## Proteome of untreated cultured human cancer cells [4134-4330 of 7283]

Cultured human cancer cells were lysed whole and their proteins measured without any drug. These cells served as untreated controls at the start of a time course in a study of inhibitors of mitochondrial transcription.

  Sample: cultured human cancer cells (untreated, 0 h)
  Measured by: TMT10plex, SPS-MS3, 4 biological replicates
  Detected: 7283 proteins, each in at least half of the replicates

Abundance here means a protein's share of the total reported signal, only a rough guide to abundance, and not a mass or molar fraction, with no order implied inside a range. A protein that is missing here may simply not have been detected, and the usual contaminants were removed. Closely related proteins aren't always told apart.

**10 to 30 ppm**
Tyrosine-protein kinase ABL2 (ABL2); Isobutyryl-CoA dehydrogenase, mitochondrial (ACAD8); Aminoacylase-1 (ACY1); Allograft inflammatory factor 1-like (AIF1L); A-kinase anchor protein 11 (AKAP11); Angiomotin-like protein 2 (AMOTL2); AP-3 complex subunit mu-2 (AP3M2); Adenomatous polyposis coli protein (APC); Rho GDP-dissociation inhibitor 1 (ARHGDIA); ADP-ribosylation factor-like protein 8A (ARL8A); Armadillo repeat-containing protein 1 (ARMC1); Armadillo repeat-containing protein 8 (ARMC8); Armadillo repeat-containing X-linked protein 2 (ARMCX2); Damage-control phosphatase ARMT1 (ARMT1); ATPase family AAA domain-containing protein 3A (ATAD3A); Late secretory pathway protein AVL9 homolog (AVL9); Transcription regulator protein BACH1 (BACH1); BLOC-1-related complex subunit 5 (BORCS5); Protein Njmu-R1 (C17orf75).
Uncharacterized protein C9orf40 (C9orf40); Adenylyl cyclase-associated protein 2 (CAP2); Calcium-regulated heat-stable protein 1 (CARHSP1); Caspase-8 (CASP8); Zinc finger protein castor homolog 1 (CASZ1); Coiled-coil domain-containing protein 14 (CCDC14); Coiled-coil domain-containing protein 174 (CCDC174); Coiled-coil domain-containing protein 90B, mitochondrial (CCDC90B); Copper chaperone for superoxide dismutase (CCS); M-phase inducer phosphatase 2 (CDC25B); Anaphase-promoting complex subunit CDC26 (CDC26); Cell division control protein 6 homolog (CDC6); Cerebellar degeneration-related protein 2-like (CDR2L); CCAAT/enhancer-binding protein alpha (CEBPA); Centrosomal protein of 128 kDa (CEP128); Centrosomal protein of 192 kDa (CEP192); Coiled-coil-helix-coiled-coil-helix domain-containing protein 5 (CHCHD5); Protein capicua homolog (CIC); CCR4-NOT transcription complex subunit 6-like (CNOT6L).
COMM domain-containing protein 1 (COMMD1); COMM domain-containing protein 10 (COMMD10); Coronin-1A (CORO1A); Copine-1 (CPNE1); Carnitine O-acetyltransferase (CRAT); Casein kinase I isoform gamma-3 (CSNK1G3); CBP80/20-dependent translation initiation factor (CTIF); Cathepsin B (CTSB); Cytochrome b5 type B (CYB5B); Peroxisomal 2,4-dienoyl-CoA reductase [(3E)-enoyl-CoA-producing] (DECR2); Density-regulated protein (DENR); DnaJ homolog subfamily B member 4 (DNAJB4); Dynamin-binding protein (DNMBP); Dihydropyrimidine dehydrogenase [NADP(+)] (DPYD); Kinetochore-associated protein DSN1 homolog (DSN1); Segment polarity protein dishevelled homolog DVL-3 (DVL3); Protein ECT2 (ECT2); Eukaryotic translation initiation factor 4E type 2 (EIF4E2); EARP and GARP complex-interacting protein 1 (EIPR1).
Embigin (EMB); Echinoderm microtubule-associated protein-like 1 (EML1); Ephrin type-B receptor 4 (EPHB4); Endoplasmic reticulum lectin 1 (ERLEC1); Estrogen-related receptor gamma (ESRRG); Fatty acid-binding protein, heart (FABP3); Serine protease FAM111B (FAM111B); Protein FAM118B (FAM118B); Fibrillin-2 (FBN2); Fibroblast growth factor receptor 1 (FGFR1); Flotillin-2 (FLOT2); Neuronal membrane glycoprotein M6-a (GPM6A); Heterogeneous nuclear ribonucleoprotein H2 (HNRNPH2); Heat shock factor-binding protein 1 (HSBP1); DNA-binding protein inhibitor ID-1 (ID1); Type II inositol 1,4,5-trisphosphate 5-phosphatase (INPP5B); Integrator complex subunit 9 (INTS9); Inositol hexakisphosphate kinase 1 (IP6K1); Importin-8 (IPO8).
Inositol-trisphosphate 3-kinase A (ITPKA); Transcription factor JunB (JUNB); BTB/POZ domain-containing adapter for CUL3-mediated RhoA degradation protein 3 (KCTD10); Lysine-specific demethylase 6A (KDM6A); Kinesin-like protein KIF20B (KIF20B); Protein LLP homolog (LLPH); LIM and cysteine-rich domains protein 1 (LMCD1); Leucine-rich repeat-containing protein 41 (LRRC41); U6 snRNA-associated Sm-like protein LSm1 (LSM1); U6 snRNA-associated Sm-like protein LSm3 (LSM3); LysM and putative peptidoglycan-binding domain-containing protein 1 (LYSMD1); Leucine zipper putative tumor suppressor 2 (LZTS2); Mitogen-activated protein kinase kinase kinase 20 (MAP3K20); Mitogen-activated protein kinase-binding protein 1 (MAPKBP1); Methyl-CpG-binding domain protein 4 (MBD4); MAP3K12-binding inhibitory protein 1 (MBIP); Methyl-CpG-binding protein 2 (MECP2); N(6)-adenosine-methyltransferase non-catalytic subunit METTL14 (METTL14); RNA-binding protein MEX3A (MEX3A).
Microfibrillar-associated protein 2 (MFAP2); Mitotic deacetylase-associated SANT domain protein (MIDEAS); GATOR2 complex protein MIOS (MIOS); Protein AF-10 (MLLT10); Max-binding protein MNT (MNT); Large ribosomal subunit protein bL35m (MRPL35); Large ribosomal subunit protein mL48 (MRPL48); Large ribosomal subunit protein mL55 (MRPL55); Small ribosomal subunit protein mS40 (MRPS18B); Methionine-R-sulfoxide reductase B2, mitochondrial (MSRB2); Cytochrome c oxidase subunit 2 (MT-CO2); NCK-interacting protein with SH3 domain (NCKIPSD); NADH dehydrogenase [ubiquinone] 1 alpha subcomplex subunit 12 (NDUFA12); Serine/threonine-protein kinase Nek1 (NEK1); Nucleolus and neural progenitor protein (NEPRO); Sialidase-1 (NEU1); Neugrin (NGRN); Deaminated glutathione amidase (NIT1); N-terminal Xaa-Pro-Lys N-methyltransferase 1 (NTMT1).
Iron-sulfur cluster transfer protein NUBPL (NUBPL); Kinetochore protein Nuf2 (NUF2); Neurexophilin-4 (NXPH4); tRNA N6-adenosine threonylcarbamoyltransferase (OSGEP); Polyadenylate-binding protein 4-like (PABPC4L); PRKC apoptosis WT1 regulator protein (PAWR); Pre-B-cell leukemia transcription factor 3 (PBX3); Polyhomeotic-like protein 3 (PHC3); GDP-fucose protein O-fucosyltransferase 2 (POFUT2); DNA polymerase beta (POLB); Protein O-mannose kinase (POMK); Periostin (POSTN); Peptidyl-prolyl cis-trans isomerase-like 1 (PPIL1); Peptidyl-prolyl cis-trans isomerase-like 3 (PPIL3); E3 ubiquitin-protein ligase PPP1R11 (PPP1R11); Serine/threonine-protein phosphatase 2A 56 kDa regulatory subunit epsilon isoform (PPP2R5E); Serine/threonine-protein phosphatase 4 catalytic subunit (PPP4C); Protein arginine N-methyltransferase 7 (PRMT7); Proteasome assembly chaperone 3 (PSMG3).
R3H and coiled-coil domain-containing protein 1 (R3HCC1); Ras-related protein Rab-23 (RAB23); Rap guanine nucleotide exchange factor 6 (RAPGEF6); Ras GTPase-activating protein 1 (RASA1); RNA-binding protein 4 (RBM4); Rabenosyn-5 (RBSN); E3 ubiquitin-protein ligase RBX1 (RBX1); Refilin-B (RFLNB); Serine/threonine-protein kinase RIO2 (RIOK2); E3 ubiquitin-protein ligase RNF113A (RNF113A); E3 ubiquitin-protein ligase RNF169 (RNF169); RNA-binding region-containing protein 3 (RNPC3); Protein fantom (RPGRIP1L); Mitochondrial mRNA pseudouridine synthase RPUSD3 (RPUSD3); Sacsin (SACS); Suppressor APC domain-containing protein 2 (SAPCD2); Protein transport protein Sec24D (SEC24D); Selenoprotein F (SELENOF); Sentrin-specific protease 1 (SENP1).
Sideroflexin-2 (SFXN2); Protein Shroom3 (SHROOM3); Serine/threonine-protein kinase SIK2 (SIK2); Solute carrier family 2, facilitated glucose transporter member 3 (SLC2A3); Mothers against decapentaplegic homolog 1 (SMAD1); Nonsense-mediated mRNA decay factor SMG8 (SMG8); Small integral membrane protein 13 (SMIM13); snRNA-activating protein complex subunit 5 (SNAPC5); Sorting nexin-15 (SNX15); Sterol O-acyltransferase 1 (SOAT1); Transcription factor SOX-12 (SOX12); Kinetochore protein Spc25 (SPC25); Maspardin (SPG21); STING ER exit protein (STEEP1); Serine/threonine-protein kinase 11-interacting protein (STK11IP); Syntaxin-binding protein 2 (STXBP2); Transforming acidic coiled-coil-containing protein 1 (TACC1); Transcriptional adapter 3 (TADA3); Transcription initiation factor TFIID subunit 10 (TAF10).
tRNA (guanosine(18)-2'-O)-methyltransferase TARBP1 (TARBP1); Deoxyribonuclease TATDN3 (TATDN3); TBC1 domain family member 10B (TBC1D10B); F-box-like/WD repeat-containing protein TBL1X (TBL1X); Tudor and KH domain-containing protein (TDRKH); Dimethyladenosine transferase 1, mitochondrial (TFB1M); Transforming growth factor beta-1-induced transcript 1 protein (TGFB1I1); Protein-glutamine gamma-glutamyltransferase 2 (TGM2); Nucleolysin TIAR (TIAL1); TNF receptor-associated factor 2 (TRAF2); Translocating chain-associated membrane protein 1 (TRAM1); Trafficking protein particle complex subunit 13 (TRAPPC13); Translocator protein (TSPO); Transcription termination factor 1 (TTF1); Gamma-tubulin complex component 6 (TUBGCP6); Tuftelin (TUFT1); Thioredoxin domain-containing protein 17 (TXNDC17); Xylulose kinase (XYLB); Zinc finger and BTB domain-containing protein 7A (ZBTB7A).
AN1-type zinc finger protein 1 (ZFAND1); Zinc finger protein with KRAB and SCAN domains 1 (ZKSCAN1); Zinc finger protein 189 (ZNF189); Zinc finger protein 275 (ZNF275); Zinc finger protein 414 (ZNF414); Zinc finger protein 592 (ZNF592); Zinc finger protein 689 (ZNF689).